# Zymomonas mobilis ZMO0548 histidine kinase

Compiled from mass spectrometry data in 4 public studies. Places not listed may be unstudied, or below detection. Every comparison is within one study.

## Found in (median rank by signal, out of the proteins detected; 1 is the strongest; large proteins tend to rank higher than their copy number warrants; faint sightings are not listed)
* cultured cells — no. 700 of 1600 (3 studies, 590 to 1200)

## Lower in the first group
* Zymomonas mobilis ZM4 cultures in minimal glucose medium; oxygen exposure for 30 min vs anaerobic time zero: 1.6-fold (n=3)
* Zymomonas mobilis ZM4 cultures in minimal glucose medium; oxygen exposure for 60 min vs anaerobic time zero: 2-fold (n=3)
* Zymomonas mobilis ZM4 cultures in minimal glucose medium; oxygen exposure for 120 min vs anaerobic time zero: 2.7-fold (n=3)
* cell pellets of Zymomonas mobilis ZM4 expressing Caulobacter crescentus glycosyl hydrolase GH3; cellobiose-adapted growth vs glucose growth: 2.4-fold (n=3)
* Zymomonas mobilis ZM4 cells grown in rich medium with glucose; aerobic vs anaerobic growth, rich medium, growth phase: 2.4-fold (n=3)
* Zymomonas mobilis ZM4 cells grown in rich medium with glucose; aerobic vs anaerobic growth, rich medium, stationary phase: 3.4-fold (n=3)